Title: Eri1, 3'-5' exoribonuclease 1, Mus musculus

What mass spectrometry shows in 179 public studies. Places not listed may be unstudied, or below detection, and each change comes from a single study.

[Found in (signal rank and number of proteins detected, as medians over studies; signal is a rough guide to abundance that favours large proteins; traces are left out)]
  Th17 cells [#1100 of 6000 (1 study)]
  NSC-34 cells [#1600 of 6300 (1 study)]
  T cells [#1900 of 7400 (1 study)]
  pluripotent stem cells [#2000 of 7000 (1 study)]
  bone marrow pro/pre-B cells [#1600 of 4200 (1 study)]
  B cells [#2100 of 7000 (2 studies, 1100 to 3100)]
  hepatoma cells [#2500 of 8600 (1 study)]
  ML-1 cells [#2300 of 7000 (1 study)]
  N9 microglia [#2200 of 6300 (1 study)]
  cytotoxic T cells [#2300 of 6600 (5 studies, 2000 to 4000)]
  Neuro-2a cells [#2400 of 6900 (3 studies, 2100 to 2400)]
  hematopoietic progenitor cells [#2400 of 6600 (1 study)]
  pancreatic cancer organoids [#2100 of 5100 (1 study)]
  Ba/F3 cells [#2100 of 4900 (3 studies, 1800 to 2800)]
  LLC cells [#2200 of 5500 (1 study)]
  B16-F10 cells [#2600 of 7400 (1 study)]
  retinal progenitor cells [#2100 of 4700 (1 study)]
  CD4+ T cells [#2600 of 7100 (5 studies, 1800 to 3700)]
  small cell lung cancer cells [#2400 of 5700 (1 study)]
  γδT17 cells [#2500 of 6100 (1 study)]
  lung fibroblasts [#2700 of 7100 (1 study)]
  bone marrow monocytes [#2100 of 4100 (1 study)]
  mast cells [#2700 of 6600 (1 study)]
  CD8+ T cells [#2700 of 6700 (12 studies, middle half 2200 to 3300)]
  CGR8 cells [#2600 of 6000 (1 study)]
  embryonic stem cells [#2300 of 5000 (24 studies, middle half 2100 to 2900)]
  lymph node T cells [#2800 of 7000 (1 study)]
  IMG microglial cells [#2900 of 7700 (2 studies, 2800 to 3100)]
  blood progenitor cells [#3000 of 8300 (1 study)]
  BMA3.1A7 cells [#2500 of 5500 (1 study)]
  immortalized bone marrow-derived macrophages [#2300 of 4400 (5 studies, 2100 to 3000)]
  embryonic fibroblasts [#2700 of 6500 (13 studies, middle half 2300 to 4100)]
  Th2 cells [#2900 of 7200 (2 studies, 2500 to 3400)]
  E0771 cells [#2700 of 6000 (1 study)]
  microglia [#2700 of 6100 (2 studies, 1500 to 3900)]
  RAW264.7 cells [#2600 of 5300 (3 studies, 2600 to 2900)]
  bone marrow-derived macrophages [#3000 of 7100 (4 studies, 2800 to 3100)]
  MutuDC cells [#2900 of 6400 (1 study)]
  gastruloids [#2600 of 5000 (1 study)]
  anterior presomitic mesoderm [#3200 of 7500 (1 study)]
  Hepa 1-6 cells [#2900 of 6100 (2 studies, 2800 to 3100)]
  BV-2 cells [#3000 of 6200 (3 studies, 2300 to 3900)]
  naive CD4+ T cells [#2400 of 3800 (1 study)]
  C2C12 cells [#3300 of 7200 (1 study)]
  MH22a cells [#3100 of 6300 (1 study)]
  spinal cord stem cell cultures [#3400 of 7700 (1 study)]
  J774A.1 cells [#3000 of 5900 (1 study)]
  somites [#3400 of 7500 (1 study)]
  spermatocytes [#3300 of 7000 (1 study)]
  mIMCD-3 cells [#2800 of 5100 (2 studies, 2700 to 3000)]
  posterior presomitic mesoderm [#3400 of 7400 (1 study)]
  bone marrow inflammatory monocytes [#3300 of 6700 (1 study)]
  AML12 cells [#3000 of 5600 (2 studies, 2000 to 3900)]
  fibroblasts [#3200 of 6400 (2 studies, 2900 to 3500)]
  preCFU-E bone marrow progenitors [#2700 of 4400 (1 study)]
  NIH-3T3 cells [#3200 of 6200 (4 studies, 1800 to 3500)]
  neuroblastoma tumor [#3700 of 8200 (2 studies, 3100 to 4200)]
  preMegE bone marrow progenitors [#2700 of 4200 (1 study)]
  embryo [#3100 of 5700 (1 study)]
  CLU177 cells [#2600 of 4100 (1 study)]
  spleen [#3600 of 7800 (6 studies, 2300 to 5200)]
  colon epithelial cells [#2800 of 4700 (1 study)]
  head [#3200 of 5800 (1 study)]
  activated splenocytes [#3000 of 5000 (1 study)]
  neural stem cells [#3500 of 6500 (2 studies, 2400 to 4600)]
  pancreatic cancer cells [#3700 of 7100 (1 study)]
  T-cell blasts [#2900 of 4100 (1 study)]
  immortalized macrophages [#3200 of 4900 (1 study)]
  lung adenocarcinoma cells [#3300 of 5500 (1 study)]
  thymus [#4000 of 7900 (2 studies, 3000 to 5000)]
  marginal zone B cells [#3200 of 4900 (1 study)]
  splenic marginal zone B cells [#3200 of 4900 (1 study)]
  liver [#4000 of 7200 (3 studies, 3500 to 6000)]
  MEF cells [#3300 of 5100 (1 study)]
  ovary [#4300 of 7900 (1 study)]
  activated B cells [#4300 of 7800 (2 studies, 3600 to 5000)]
  testis [#4900 of 9600 (2 studies, 4300 to 5400)]
  cortical astrocytes [#4200 of 6500 (1 study)]
  cultured microglia [#4400 of 7000 (1 study)]
  AML cells [#3900 of 5600 (1 study)]
  colon [#5000 of 8800 (3 studies, 4000 to 5400)]
  muscle stem cells [#4500 of 6900 (1 study)]
  embryo head [#4800 of 7400 (1 study)]
  spermatogonia [#4800 of 7300 (1 study)]
  spinal cord macrophages [#5200 of 8400 (1 study)]
  round spermatids [#4900 of 7000 (1 study)]
  lung [#6500 of 9700 (1 study)]

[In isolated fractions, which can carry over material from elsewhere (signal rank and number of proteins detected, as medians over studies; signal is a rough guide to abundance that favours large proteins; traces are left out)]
  embryonic stem cells, nucleus [#1400 of 6700 (1 study)]
  bone marrow, cytoplasm [#2100 of 8000 (1 study)]

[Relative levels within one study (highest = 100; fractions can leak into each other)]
  BV-2 cells 100, cultured microglia 23, microglia 12
  fractions of neural stem cells: cytosol 100, whole 54, nucleus 31
  fractions of 4T1 cells: 2800 g pellet 100, large extracellular vesicles 60, blebbisomes 52, small extracellular vesicles 30

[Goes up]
  LPS + IL-4 stimulation vs naive [primary B cells from mouse lymph nodes, activated in culture]: 8.7-fold (n=3)
  LPS and IL-4 (24 h) vs naive [CD19+ B cells sorted from lymph nodes of adult C57BL/6 mice]: 2.3-fold (n=3)
  wild-type C. rodentium-attached cells (6 dpi) vs uninfected [EpCAM+ colonic epithelial cells sorted from distal colon of C57BL/6 mice]: 1.6-fold (n=3)
  CRM12 C. rodentium-attached cells (6 dpi) vs uninfected [EpCAM+ colonic epithelial cells sorted from distal colon of C57BL/6 mice]: 1.6-fold (n=3)
  ZNG1 mutant vs wild type, both with Beng50 [cultured mouse cells with mutant ZNG1 vs cultured mouse cells with wild-type ZNG1]: 1.7-fold (n=4)
  day 3 vs day 0 of reprogramming, wild-type [mouse embryonic fibroblasts and early iPSC colonies during reprogramming with Yamanaka factors]: 2.1-fold (n=3)
  day 3 vs day 0 of reprogramming, CYLD-deficient [mouse embryonic fibroblasts and early iPSC colonies during reprogramming with Yamanaka factors]: 2.3-fold (n=3)
  medium from Atg7 knockout adipocytes vs medium from wild type adipocytes, both on high-fat diet [medium conditioned for 24 h by gonadal white adipose tissue adipocytes from high-fat-diet-fed mice]: 2.3-fold (n=4)
  wild-type Citrobacter rodentium infection vs uninfected [intestinal epithelial cells isolated from the colon of mice]: 1.5-fold (n=2)
  hepatocyte Tsc1 knockout with RagA GTP vs wild type [livers of adult female mice after 24 h fasting]: 1.5-fold (n=4)
  Ndufs4 knockout vs non-targeting control [allograft tumors of mouse melanoma cells grown in C57BL/6 mice]: 1.5-fold (n=4)

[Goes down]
  rapamycin vs no rapamycin, both with anti-IgM + anti-CD40 + IL-4 [primary B cells from mouse lymph nodes, activated in culture]: 2.3-fold (n=3)
  activated vs naive [primary B cells from mouse lymph nodes]: 8-fold (n=3)
  anti-CD40 (40 h) vs naive [B cells purified from lymph nodes of adult C57BL/6 mice]: 5.2-fold (n=3)
  anti-CD40 + IL-4 (40 h) vs naive [B cells purified from lymph nodes of adult C57BL/6 mice]: 6.1-fold (n=3)
  anti-IgM (40 h) vs naive [B cells purified from lymph nodes of adult C57BL/6 mice]: 4.7-fold (n=3)
  anti-IgM + anti-CD40 (40 h) vs naive [B cells purified from lymph nodes of adult C57BL/6 mice]: 4.4-fold (n=3); this study has 2 more such comparisons
  CD3/CD28 activation for 24 h vs non-stimulated, empty vector [primary CD4+ T cells from mice transduced with an empty vector]: 1.7-fold (n=4)
  CD3/CD28 activation for 48 h vs non-stimulated, empty vector [primary CD4+ T cells from mice transduced with an empty vector]: 1.7-fold (n=4)
  CYLD-deficient vs wild-type, day 3 of reprogramming [mouse embryonic fibroblasts and early iPSC colonies during reprogramming with Yamanaka factors]: 1.7-fold (n=3)
  Pam3CSK4 (100 ng/mL, 6 h) vs untreated [immortalized bone-marrow-derived macrophages from mice]: 1.9-fold (n=3)
  transfected Kdo2-lipid A (1 ng/mL, 24 h) vs untreated [immortalized bone-marrow-derived macrophages from mice]: 3.1-fold (n=3)
  Pam3CSK4 priming then transfected Kdo2-lipid A vs untreated [immortalized bone-marrow-derived macrophages from mice]: 1.9-fold (n=3)
  differentiated enterocyte-like state (Wnt inhibition with IWP-2) vs crypt-like state (Wnt stimulation with CHIR99021) [mini-gut organoids grown from mouse Lgr5+ intestinal stem cells in Matrigel]: 2.7-fold (n=3)
  differentiated (Wnt inhibition, IWP-2) vs crypt-like (Wnt stimulation, CHIR99021) [mini-gut organoids grown in Matrigel from mouse Lgr5+ intestinal stem cells]: 2.6-fold (n=3)
  Neisseria OMVs (50 µg/mL, 24 h) vs PBS [mouse macrophages in culture]: 1.5-fold (n=3)
  IgE and IL-4 vs untreated [cultured primary mouse mast cells]: 1.6-fold (n=4)
  IgE, IL-4 and IL-33 vs untreated [cultured primary mouse mast cells]: 1.7-fold (n=4)
  CpG vs mock [MutuDC dendritic cell line from mouse]: 1.8-fold (n=3)
  LPS vs untreated, in ROSA control knockout cells [RAW264.7-Dox-Cas9 mouse macrophage cells with Cas9 induced by doxycycline]: 1.8-fold (n=3)
  4 weeks vs 1 week of age [spleen of C57BL/6J mice]: 1.8-fold (n=10)

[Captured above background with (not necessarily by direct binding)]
  FUS pull-down vs control pull-down [affinity pull-downs from cultured mouse cells]: 11-fold (n=4)
  Klf2 pull-down vs control pull-down [nuclear extracts of mouse embryonic stem cells incubated with beads]: 4.2-fold (n=2, technical repeats)
  Biotin-pd7SK pull-down vs scrambled Biotin-scr control [streptavidin pull-downs with biotinylated RNA oligonucleotides from lysate of mouse NSC-34 cells]: 37-fold (n=3)
  poly(A:U) vs poly(U) [nucleic acid affinity pull-downs from lysates of mouse RAW 264.7 macrophages]: quantified only in poly(A:U) (n=4)

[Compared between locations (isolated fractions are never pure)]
  nucleus vs whole cell input [mouse neural stem cells]: 1.7-fold lower (n=4)
  nucleus vs cytosol [mouse neural stem cells]: 3.3-fold lower (n=4)
  pDC vs cDC1 [Mus musculus]: 1.9-fold lower (n=4)
  pDC vs cDC2 [Mus musculus]: 2.5-fold lower (n=4)

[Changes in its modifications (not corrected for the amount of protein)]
  S30 phosphorylation (Q7TMF2): JAK2 V617F vs wild-type JAK2, both untreated [mouse Ba/F3 pro-B cells expressing JAK2]: 3.7-fold lower (n=4)
  S30 phosphorylation (Q7TMF2): MEK inhibitor vs DMSO [mouse Ba/F3 pro-B cells expressing JAK2 V617F]: quantified only in MEK inhibitor (n=4)
  S30 phosphorylation (Q7TMF2): HBSS starvation (1 h) vs fed DMEM, in ULK1-re-expressing cells [ULK1/ULK2 double knockout mouse embryonic fibroblasts]: 1.7-fold higher (n=5)
  T18 phosphorylation (Q7TMF2): JAK2 V617F vs wild-type JAK2, both untreated [mouse Ba/F3 pro-B cells expressing JAK2]: 2.5-fold lower (n=4)
  T18 phosphorylation (Q7TMF2): EPO vs untreated, wild-type JAK2 [mouse Ba/F3 pro-B cells expressing JAK2]: quantified only in WT untreated (n=4)